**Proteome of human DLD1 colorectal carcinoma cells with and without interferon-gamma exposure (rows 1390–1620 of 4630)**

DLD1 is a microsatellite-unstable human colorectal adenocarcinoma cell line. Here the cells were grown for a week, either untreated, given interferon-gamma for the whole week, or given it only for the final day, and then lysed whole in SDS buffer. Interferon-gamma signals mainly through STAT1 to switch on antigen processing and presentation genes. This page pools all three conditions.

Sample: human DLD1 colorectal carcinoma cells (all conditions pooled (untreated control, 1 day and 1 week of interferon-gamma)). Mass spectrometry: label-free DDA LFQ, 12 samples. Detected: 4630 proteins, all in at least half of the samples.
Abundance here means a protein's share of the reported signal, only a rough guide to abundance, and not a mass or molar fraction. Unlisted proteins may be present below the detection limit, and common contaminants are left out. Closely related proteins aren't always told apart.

rank,gene,description,abundance (ppm),seen_in
1390,GMFB,Glia maturation factor beta,81,12/12
1391,EDF1,Endothelial differentiation-related factor 1,81,12/12
1392,HDDC2,5'-deoxynucleotidase HDDC2,81,12/12
1393,ABCF2,ATP-binding cassette sub-family F member 2,81,12/12
1394,PRKRA,Interferon-inducible double-stranded RNA-dependent protein kinase activator A,80,12/12
1395,SMARCC1,SWI/SNF complex subunit SMARCC1,80,12/12
1396,ANXA6,Annexin A6,80,12/12
1397,YTHDF3,YTH domain-containing family protein 3,80,12/12
1398,GOLT1B,Vesicle transport protein GOT1B,80,12/12
1399,NDUFS3,"NADH dehydrogenase [ubiquinone] iron-sulfur protein 3, mitochondrial",80,12/12
1400,TBCB,Tubulin-folding cofactor B,80,12/12
1401,NOC2L,Nucleolar complex protein 2 homolog,80,12/12
1402,HMGCL,"Hydroxymethylglutaryl-CoA lyase, mitochondrial",80,12/12
1403,AKR7A2,Aflatoxin B1 aldehyde reductase member 2,80,12/12
1404,SUPT6H,Transcription elongation factor SPT6,80,12/12
1405,TSFM,"Elongation factor Ts, mitochondrial",80,12/12
1406,OXCT1,"Succinyl-CoA:3-ketoacid coenzyme A transferase 1, mitochondrial",80,12/12
1407,SMC4,Structural maintenance of chromosomes protein 4,80,12/12
1408,ACOT7,Cytosolic acyl coenzyme A thioester hydrolase,80,12/12
1409,ALG5,Dolichyl-phosphate beta-glucosyltransferase,80,12/12
1410,SNRPG/SNRPGP15,Small nuclear ribonucleoprotein G,79,12/12
1411,POLR2A,DNA-directed RNA polymerase II subunit RPB1,79,12/12
1412,COPS6,COP9 signalosome complex subunit 6,79,12/12
1413,MYO5B,Unconventional myosin-Vb,79,12/12
1414,BZW2,eIF5-mimic protein 1,79,12/12
1415,CAB39,Calcium-binding protein 39,79,12/12
1416,ADD1,Alpha-adducin,79,12/12
1417,ATP1B1,Sodium/potassium-transporting ATPase subunit beta-1,79,12/12
1418,PTPA,Serine/threonine-protein phosphatase 2A activator,79,12/12
1419,ATP5MF,"ATP synthase F(0) complex subunit f, mitochondrial",79,12/12
1420,USP10,Ubiquitin carboxyl-terminal hydrolase 10,79,12/12
1421,LLGL2,LLGL scribble cell polarity complex component 2,79,12/12
1422,NUP153,Nuclear pore complex protein Nup153,79,12/12
1423,LAD1,Ladinin-1,79,12/12
1424,GRB2,Growth factor receptor-bound protein 2,78,12/12
1425,ADAM10,Disintegrin and metalloproteinase domain-containing protein 10,78,12/12
1426,GNAS,Guanine nucleotide-binding protein G(s) subunit alpha isoforms XLas,78,12/12
1427,MTHFD1L,"Monofunctional C1-tetrahydrofolate synthase, mitochondrial",78,12/12
1428,RPL37A,Large ribosomal subunit protein eL43,78,12/12
1429,BTF3L4,Transcription factor BTF3 homolog 4,78,12/12
1430,MYG1,MYG1 exonuclease,78,12/12
1431,ANP32E,Acidic leucine-rich nuclear phosphoprotein 32 family member E,78,12/12
1432,KPNA2,Importin subunit alpha-1,78,12/12
1433,CHTOP,Chromatin target of PRMT1 protein,78,12/12
1434,GNE,Bifunctional UDP-N-acetylglucosamine 2-epimerase/N-acetylmannosamine kinase,78,12/12
1435,PLOD3,Multifunctional procollagen lysine hydroxylase and glycosyltransferase LH3,78,12/12
1436,WDR77,Methylosome protein WDR77,78,12/12
1437,SMU1,WD40 repeat-containing protein SMU1,78,12/12
1438,ATP1B3,Sodium/potassium-transporting ATPase subunit beta-3,78,12/12
1439,PRKACA,cAMP-dependent protein kinase catalytic subunit alpha,77,12/12
1440,ACBD5,Acyl-CoA-binding domain-containing protein 5,77,12/12
1441,HINT2,Adenosine 5'-monophosphoramidase HINT2,77,12/12
1442,SUCLG1,"Succinate--CoA ligase [ADP/GDP-forming] subunit alpha, mitochondrial",77,12/12
1443,ATP5F1D,"ATP synthase F(1) complex subunit delta, mitochondrial",77,12/12
1444,VTA1,Vacuolar protein sorting-associated protein VTA1 homolog,77,12/12
1445,PCNP,PEST proteolytic signal-containing nuclear protein,77,12/12
1446,PXN,Paxillin,77,12/12
1447,HSD17B11,Estradiol 17-beta-dehydrogenase 11,77,12/12
1448,TIAL1,Nucleolysin TIAR,77,12/12
1449,NSDHL,"Sterol-4-alpha-carboxylate 3-dehydrogenase, decarboxylating",76,12/12
1450,EMC1,ER membrane protein complex subunit 1,76,12/12
1451,EXOSC10,Exosome complex component 10,76,12/12
1452,DNAJA3,"DnaJ homolog subfamily A member 3, mitochondrial",76,12/12
1453,TAPBP,Tapasin,76,12/12
1454,PDS5B,Sister chromatid cohesion protein PDS5 homolog B,76,12/12
1455,TP53BP1,TP53-binding protein 1,76,12/12
1456,TXLNA,Alpha-taxilin,76,12/12
1457,OGA,Protein O-GlcNAcase,76,12/12
1458,SYNGR2,Synaptogyrin-2,75,12/12
1459,SYMPK,Symplekin,75,12/12
1460,SCFD1,Sec1 family domain-containing protein 1,75,12/12
1461,UCHL3,Ubiquitin carboxyl-terminal hydrolase isozyme L3,75,12/12
1462,CDK5RAP3,CDK5 regulatory subunit-associated protein 3,75,12/12
1463,IGF2BP2,Insulin-like growth factor 2 mRNA-binding protein 2,75,12/12
1464,NUCKS1,Nuclear ubiquitous casein and cyclin-dependent kinase substrate 1,75,12/12
1465,DNAJC3,DnaJ homolog subfamily C member 3,75,12/12
1466,TPD52L1,Tumor protein D53,75,12/12
1467,SH3BP4,SH3 domain-binding protein 4,75,12/12
1468,SNW1,SNW domain-containing protein 1,75,12/12
1469,NUP214,Nuclear pore complex protein Nup214,75,12/12
1470,OCIAD1,OCIA domain-containing protein 1,75,12/12
1471,PABPN1,Polyadenylate-binding protein 2,75,12/12
1472,VAMP3,Vesicle-associated membrane protein 3,75,12/12
1473,DYNLT1,Dynein light chain Tctex-type 1,75,12/12
1474,DYNLRB1/DYNLRB2,Dynein light chain roadblock-type 1,74,12/12
1475,SFXN3,Sideroflexin-3,74,12/12
1476,POLD1,DNA polymerase delta catalytic subunit,74,12/12
1477,SUGP2,SURP and G-patch domain-containing protein 2,74,12/12
1478,ALDH6A1,"Methylmalonate-semialdehyde/malonate-semialdehyde dehydrogenase [acylating], mitochondrial",74,12/12
1479,ZC3H11A,Zinc finger CCCH domain-containing protein 11A,74,12/12
1480,MGAT5,"Alpha-1,6-mannosylglycoprotein 6-beta-N-acetylglucosaminyltransferase A",74,12/12
1481,COTL1,Coactosin-like protein,74,12/12
1482,FLNA,Filamin-A,74,12/12
1483,TUBB6,Tubulin beta-6 chain,74,12/12
1484,CAPN2,Calpain-2 catalytic subunit,74,12/12
1485,PYM1,Partner of Y14 and mago,74,12/12
1486,TRIP11,Thyroid receptor-interacting protein 11,74,12/12
1487,FDFT1,Squalene synthase,74,12/12
1488,BAG6,Large proline-rich protein BAG6,74,12/12
1489,PFDN1,Prefoldin subunit 1,73,12/12
1490,THEM6,Protein THEM6,73,12/12
1491,STAU1,Double-stranded RNA-binding protein Staufen homolog 1,73,12/12
1492,LSR,Lipolysis-stimulated lipoprotein receptor,73,12/12
1493,ADD3,Gamma-adducin,73,12/12
1494,CRABP2,Cellular retinoic acid-binding protein 2,73,12/12
1495,IFITM3,Interferon-induced transmembrane protein 3,73,10/12
1496,DAZAP1,DAZ-associated protein 1,73,12/12
1497,ZFR,Zinc finger RNA-binding protein,73,12/12
1498,SMS,Spermine synthase,73,12/12
1499,GGH,Gamma-glutamyl hydrolase,73,12/12
1500,ARMT1,Damage-control phosphatase ARMT1,73,12/12
1501,NAE1,NEDD8-activating enzyme E1 regulatory subunit,73,12/12
1502,STUB1,E3 ubiquitin-protein ligase CHIP,73,12/12
1503,FAM98B,Protein FAM98B,73,12/12
1504,CDK11B/CDK11A,Cyclin-dependent kinase 11B,73,12/12
1505,ECI2,Enoyl-CoA delta isomerase 2,73,12/12
1506,MYO18A,Unconventional myosin-XVIIIa,73,12/12
1507,PPP6R2,Serine/threonine-protein phosphatase 6 regulatory subunit 2,73,12/12
1508,SGTA,Small glutamine-rich tetratricopeptide repeat-containing protein alpha,72,12/12
1509,RNMT,mRNA cap guanine-N(7) methyltransferase,72,12/12
1510,DDX54,ATP-dependent RNA helicase DDX54,72,12/12
1511,FLOT2,Flotillin-2,72,12/12
1512,PPP6R3,Serine/threonine-protein phosphatase 6 regulatory subunit 3,72,12/12
1513,TRIM4,E3 ubiquitin-protein ligase TRIM4,72,12/12
1514,ISYNA1,Inositol-3-phosphate synthase 1,72,12/12
1515,PGP,Glycerol-3-phosphate phosphatase,72,12/12
1516,RAB8A,Ras-related protein Rab-8A,72,12/12
1517,PRKAR1A,cAMP-dependent protein kinase type I-alpha regulatory subunit,72,12/12
1518,NIP7,60S ribosome subunit biogenesis protein NIP7 homolog,72,12/12
1519,RMDN1,Regulator of microtubule dynamics protein 1,72,12/12
1520,GNB2,Guanine nucleotide-binding protein G(I)/G(S)/G(T) subunit beta-2,71,12/12
1521,NUCB2,Nucleobindin-2,71,12/12
1522,DDRGK1,DDRGK domain-containing protein 1,71,12/12
1523,FKBP8,Peptidyl-prolyl cis-trans isomerase FKBP8,71,12/12
1524,ENO2,Gamma-enolase,71,12/12
1525,TM9SF4,Transmembrane 9 superfamily member 4,71,12/12
1526,VRK1,Serine/threonine-protein kinase VRK1,71,12/12
1527,FLOT1,Flotillin-1,71,12/12
1528,PARP4,Protein mono-ADP-ribosyltransferase PARP4,70,12/12
1529,ILK,Scaffold protein ILK,70,12/12
1530,CPSF7,Cleavage and polyadenylation specificity factor subunit 7,70,12/12
1531,CDH17,Cadherin-17,70,12/12
1532,MKI67,Proliferation marker protein Ki-67,70,12/12
1533,NCBP1,Nuclear cap-binding protein subunit 1,70,12/12
1534,DAD1,Dolichyl-diphosphooligosaccharide--protein glycosyltransferase subunit DAD1,70,12/12
1535,TRMT6,tRNA (adenine(58)-N(1))-methyltransferase non-catalytic subunit TRM6,70,12/12
1536,NUP50,Nuclear pore complex protein Nup50,70,12/12
1537,DDX56,Probable ATP-dependent RNA helicase DDX56,70,12/12
1538,LGMN,Legumain,70,12/12
1539,PRRC2A,Protein PRRC2A,70,12/12
1540,SMARCA4,SWI/SNF-related matrix-associated actin-dependent regulator of chromatin subfamily A member 4,70,12/12
1541,NHLRC2,NHL repeat-containing protein 2,69,12/12
1542,CCDC51,Mitochondrial potassium channel,69,12/12
1543,UTRN,Utrophin,69,12/12
1544,MPRIP,Myosin phosphatase Rho-interacting protein,69,12/12
1545,UBA5,Ubiquitin-like modifier-activating enzyme 5,69,12/12
1546,ABHD10,"Palmitoyl-protein thioesterase ABHD10, mitochondrial",69,12/12
1547,EIF2B2,Translation initiation factor eIF2B subunit beta,69,12/12
1548,METAP2,Methionine aminopeptidase 2,69,12/12
1549,EIF2B3,Translation initiation factor eIF2B subunit gamma,69,12/12
1550,HBS1L,HBS1-like protein,69,12/12
1551,PUM1,Pumilio homolog 1,69,12/12
1552,SCCPDH,Saccharopine dehydrogenase-like oxidoreductase,69,12/12
1553,YAP1,Transcriptional coactivator YAP1,69,12/12
1554,KIAA1671,Uncharacterized protein KIAA1671,69,12/12
1555,RRP1,Ribosomal RNA processing protein 1 homolog A,69,12/12
1556,TMED9,Transmembrane emp24 domain-containing protein 9,69,12/12
1557,SPTLC1,Serine palmitoyltransferase 1,69,12/12
1558,SYTL2,Synaptotagmin-like protein 2,69,12/12
1559,UQCRB,Cytochrome b-c1 complex subunit 7,69,12/12
1560,RPS29,Small ribosomal subunit protein uS14,68,12/12
1561,ATP6V1E1/ATP6V1E2,V-type proton ATPase subunit E 1,68,12/12
1562,SRSF5,Serine/arginine-rich splicing factor 5,68,12/12
1563,RALB,Ras-related protein Ral-B,68,12/12
1564,HEXB,Beta-hexosaminidase subunit beta,68,12/12
1565,ZFPL1,Zinc finger protein-like 1,68,12/12
1566,TOP2A,DNA topoisomerase 2-alpha,67,12/12
1567,XPOT,Exportin-T,67,12/12
1568,PPFIBP1,Liprin-beta-1,67,12/12
1569,NUP107,Nuclear pore complex protein Nup107,67,12/12
1570,DNAJC2,DnaJ homolog subfamily C member 2,67,12/12
1571,NIT1,Deaminated glutathione amidase,67,12/12
1572,MBOAT7,Membrane-bound acylglycerophosphatidylinositol O-acyltransferase MBOAT7,67,12/12
1573,FIP1L1,Pre-mRNA 3'-end-processing factor FIP1,67,12/12
1574,USP39,Ubiquitin carboxyl-terminal hydrolase 39,67,12/12
1575,PBDC1,Protein PBDC1,67,12/12
1576,PPME1,Protein phosphatase methylesterase 1,67,12/12
1577,GCLM,Glutamate--cysteine ligase regulatory subunit,67,12/12
1578,RFC5,Replication factor C subunit 5,67,12/12
1579,UQCRH,"Cytochrome b-c1 complex subunit 6, mitochondrial",67,12/12
1580,ITPA,Inosine triphosphate pyrophosphatase,67,12/12
1581,VBP1,Prefoldin subunit 3,67,12/12
1582,HGS,Hepatocyte growth factor-regulated tyrosine kinase substrate,67,12/12
1583,SPCS2,Signal peptidase complex subunit 2,67,12/12
1584,RDH11,Retinol dehydrogenase 11,66,12/12
1585,RRP9,U3 small nucleolar RNA-interacting protein 2,66,12/12
1586,ABHD14B,Putative protein-lysine deacylase ABHD14B,66,12/12
1587,METAP1,Methionine aminopeptidase 1,66,12/12
1588,ABRACL,Costars family protein ABRACL,66,11/12
1589,YES1,Tyrosine-protein kinase Yes,66,12/12
1590,MAP2K1,Dual specificity mitogen-activated protein kinase kinase 1,66,12/12
1591,POLR1C,DNA-directed RNA polymerases I and III subunit RPAC1,66,12/12
1592,PRPSAP2,Phosphoribosyl pyrophosphate synthase-associated protein 2,66,12/12
1593,ARHGAP35,Rho GTPase-activating protein 35,66,12/12
1594,ARFIP2,Arfaptin-2,66,12/12
1595,SLC25A22,Mitochondrial glutamate carrier 1,66,12/12
1596,RBM15,RNA-binding protein 15,66,12/12
1597,MACF1,"Microtubule-actin cross-linking factor 1, isoforms 1/2/3/4/5",66,12/12
1598,NOB1,RNA-binding protein NOB1,66,12/12
1599,NCLN,BOS complex subunit NCLN,65,12/12
1600,PRPF31,U4/U6 small nuclear ribonucleoprotein Prp31,65,12/12
1601,STXBP3,Syntaxin-binding protein 3,65,12/12
1602,PRKAA1,5'-AMP-activated protein kinase catalytic subunit alpha-1,65,12/12
1603,DSTN,Destrin,65,12/12
1604,ATP5ME,"ATP synthase F(0) complex subunit e, mitochondrial",65,12/12
1605,WBP11,WW domain-binding protein 11,65,12/12
1606,AFDN,Afadin,65,12/12
1607,RBM12,RNA-binding protein 12,65,12/12
1608,UBLCP1,Ubiquitin-like domain-containing CTD phosphatase 1,65,12/12
1609,SCAMP3,Secretory carrier-associated membrane protein 3,65,12/12
1610,DENR,Density-regulated protein,65,12/12
1611,WDR75,WD repeat-containing protein 75,65,12/12
1612,MPI,Mannose-6-phosphate isomerase,64,12/12
1613,RTN3,Reticulon-3,64,12/12
1614,UQCRQ,Cytochrome b-c1 complex subunit 8,64,12/12
1615,HSPA4L,Heat shock 70 kDa protein 4L,64,12/12
1616,CDC42BPB,Serine/threonine-protein kinase MRCK beta,64,12/12
1617,LGALS3BP,Galectin-3-binding protein,64,12/12
1618,BCKDHA,"2-oxoisovalerate dehydrogenase subunit alpha, mitochondrial",64,12/12
1619,TBC1D15,TBC1 domain family member 15,64,12/12
1620,DPY30,Protein dpy-30 homolog,64,12/12